# Mouse right ventricle proteome at 20 versus 3 months of age

Right ventricles were dissected from saline-perfused hearts of male C57BL/6J mice aged 20 months and 3 months and compared by label-free data-independent acquisition mass spectrometry. The right ventricle is the thinner-walled chamber that pumps blood through the lungs.

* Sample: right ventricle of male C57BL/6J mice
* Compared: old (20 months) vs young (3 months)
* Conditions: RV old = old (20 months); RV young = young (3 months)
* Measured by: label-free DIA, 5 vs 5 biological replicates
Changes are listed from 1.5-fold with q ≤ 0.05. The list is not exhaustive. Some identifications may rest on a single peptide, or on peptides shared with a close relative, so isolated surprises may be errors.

Of 4660 proteins tested, 78 were higher and 41 lower in “RV old” than in “RV young”.

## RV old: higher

| Gene | Protein id | Fold change | Replicates agreeing |
| --- | --- | --- | --- |
| A1bg | Q19LI2 | 41× | 5/5 |
| Ighm | P01872 | 7.6× | 5/5 |
| Cd5l | Q9QWK4 | 4.5× | 5/5 |
| Bdh1 | Q80XN0 | 3.4× | 5/5 |
| Saa4 | P31532 | 3.3× | 5/5 |
| Acsm5 | Q8BGA8 | 3.1× | 5/5 |
| Itih4 | A6X935 | 3× | 5/5 |
| Pick1 | Q62083 | 2.9× | 3/3 |
| Itih3 | Q61704 | 2.7× | 5/5 |
| Myot | Q9JIF9 | 2.7× | 5/5 |
| Mfge8 | P21956 | 2.7× | 5/5 |
| C9 | P06683 | 2.4× | 3/3 |
| Dpp7 | Q9ET22 | 2.4× | 5/5 |
| Abat | P61922 | 2.3× | 5/5 |
| Pithd1 | Q8BWR2 | 2.3× | 5/5 |
| Ctsf | Q9R013 | 2.2× | 5/5 |
| Htra1 | Q9R118 | 2.2× | 5/5 |
| Pir | Q9D711 | 2.2× | 5/5 |
| Cp | Q61147 | 2.2× | 5/5 |
| Megf6 | Q80V70 | 2.1× | 5/5 |
| Ppt1 | O88531 | 2.1× | 5/5 |
| Scpep1 | Q920A5 | 2.1× | 4/4 |
| Tdrp | Q8C5P7 | 2× | 5/5 |
| Ftl1 | P29391 | 2× | 5/5 |
| Aldob | Q91Y97 | 2× | 5/5 |
| Ambp | Q07456 | 2× | 5/5 |
| C1qbp | O35658 | 2× | 5/5 |
| Amph | Q7TQF7 | 1.9× | 4/4 |
| Postn | Q62009 | 1.9× | 5/5 |
| Kng1 | O08677 | 1.9× | 5/5 |
| Col6a1 | Q04857 | 1.8× | 5/5 |
| Ctsz | Q9WUU7 | 1.8× | 5/5 |
| Apoe | P08226 | 1.8× | 5/5 |
| Itih1 | Q61702 | 1.8× | 5/5 |
| F9 | P16294 | 1.8× | 5/5 |
| Tgfbi | P82198 | 1.8× | 5/5 |
| Col6a2 | Q02788 | 1.7× | 5/5 |
| Myl1 | P05977 | 1.7× | 4/5 |
| Arsb | P50429 | 1.7× | 5/5 |
| Asah1 | Q9WV54 | 1.7× | 5/5 |
| Vtn | P29788 | 1.7× | 5/5 |
| Fn1 | P11276 | 1.7× | 5/5 |
| Inmt | P40936 | 1.7× | 5/5 |
| Serpinf2 | Q61247 | 1.7× | 5/5 |
| Ctsd | P18242 | 1.7× | 5/5 |
| Pzp | Q61838 | 1.7× | 5/5 |
| Cpn1 | Q9JJN5 | 1.7× | 5/5 |
| Npl | Q9DCJ9 | 1.7× | 5/5 |
| Serpina1b | P22599 | 1.7× | 5/5 |
| Mink1 | Q9JM52 | 1.7× | 4/4 |
| Ifi204 | P0DOV2 | 1.6× | 5/5 |
| Cfh | P06909 | 1.6× | 5/5 |
| Prune2 | Q52KR3 | 1.6× | 5/5 |
| Serpinb8 | O08800 | 1.6× | 4/5 |
| Ighg1 | P01868 | 1.6× | 5/5 |
| Akr1b7 | P21300 | 1.6× | 5/5 |
| Hrg | Q9ESB3 | 1.6× | 5/5 |
| F2 | P19221 | 1.6× | 5/5 |
| Cfi | Q61129 | 1.6× | 5/5 |
| Ifit3 | Q64345 | 1.6× | 5/5 |
| Col18a1 | P39061 | 1.6× | 5/5 |
| Cotl1 | Q9CQI6 | 1.6× | 5/5 |
| Capg | P24452 | 1.6× | 5/5 |
| Naga | Q9QWR8 | 1.6× | 5/5 |
| Gsta2/Gsta1 | P10648 | 1.6× | 5/5 |
| Ces1c | P23953 | 1.6× | 5/5 |
| Tspan2 | Q922J6 | 1.6× | 5/5 |
| Gltp | Q9JL62 | 1.6× | 5/5 |
| Eps8 | Q08509 | 1.5× | 5/5 |
| Ca8 | P28651 | 1.5× | 5/5 |
| Lcp1 | Q61233 | 1.5× | 5/5 |
| Kif16b | B1AVY7 | 1.5× | 5/5 |
| Gc | P21614 | 1.5× | 5/5 |
| F10 | O88947 | 1.5× | 5/5 |
| Ece1 | Q4PZA2 | 1.5× | 5/5 |
| Tf | Q921I1 | 1.5× | 5/5 |
| Myof | Q69ZN7 | 1.5× | 5/5 |
| Serpinc1 | P32261 | 1.5× | 5/5 |

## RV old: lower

| Gene name | Protein id | Fold change | Replicates agreeing |
| --- | --- | --- | --- |
| Setd4 | P58467 | 4× | 5/5 |
| Mical2 | Q8BML1 | 3× | 3/3 |
| Mycbp | Q9EQS3 | 3× | 5/5 |
| Timm17a | Q9Z0V8 | 2.9× | 2/2 |
| Popdc1 | Q9ES83 | 2.9× | 5/5 |
| Tmem35a | Q9D328 | 2.6× | 5/5 |
| Mug1 | P28665 | 2.6× | 5/5 |
| Cnot9 | Q9JKY0 | 2.5× | 4/4 |
| Uba5 | Q8VE47 | 2.3× | 2/2 |
| Ide | Q9JHR7 | 2.2× | 5/5 |
| Rps7 | P62082 | 2.1× | 5/5 |
| Uvrag | Q8K245 | 2.1× | 2/2 |
| Cdk6 | Q64261 | 2.1× | 5/5 |
| Fbln5 | Q9WVH9 | 2.1× | 5/5 |
| Mtatp6 | P00848 | 2× | 4/4 |
| Cenpa | O35216 | 2× | 2/2 |
| Snrpg | P62309 | 1.9× | 5/5 |
| Hmgb3 | O54879 | 1.9× | 4/4 |
| Ppp1r14c | Q8R4S0 | 1.9× | 5/5 |
| Pde1c | Q64338 | 1.9× | 5/5 |
| Pgap4 | Q91YV9 | 1.8× | 5/5 |
| Ddc | O88533 | 1.8× | 5/5 |
| Col14a1 | Q80X19 | 1.8× | 5/5 |
| Sh2b1 | Q91ZM2 | 1.8× | 4/4 |
| Phyhip | Q8K0S0 | 1.7× | 3/3 |
| H1-5 | P43276 | 1.7× | 5/5 |
| Ssbp2 | Q9CYZ8 | 1.7× | 2/2 |
| Fus | P56959 | 1.7× | 5/5 |
| Cxadr | P97792 | 1.6× | 5/5 |
| Ubap2 | Q91VX2 | 1.6× | 5/5 |
| Efemp1 | Q8BPB5 | 1.6× | 5/5 |
| Rplp2 | P99027 | 1.6× | 5/5 |
| Akt1s1 | Q9D1F4 | 1.6× | 4/4 |
| Tfrc | Q62351 | 1.5× | 5/5 |
| Eif2b2 | Q99LD9 | 1.5× | 5/5 |
| Cavin4 | A2AMM0 | 1.5× | 5/5 |
| Sub1 | P11031 | 1.5× | 5/5 |
| Cpsf6 | Q6NVF9 | 1.5× | 5/5 |
| Fhl2 | O70433 | 1.5× | 5/5 |
| Tfam | P40630 | 1.5× | 5/5 |
| Cox7a1 | P56392 | 1.5× | 5/5 |

Ferritin light chain rises about twofold while transferrin receptor falls, a pattern consistent with greater iron storage in the aged ventricle. Numerous plasma proteins (alpha-1B-glycoprotein, IgM, complement C9, inter-alpha-trypsin inhibitor chains, ceruloplasmin, murinoglobulin-1) change and probably reflect ageing blood rather than heart muscle.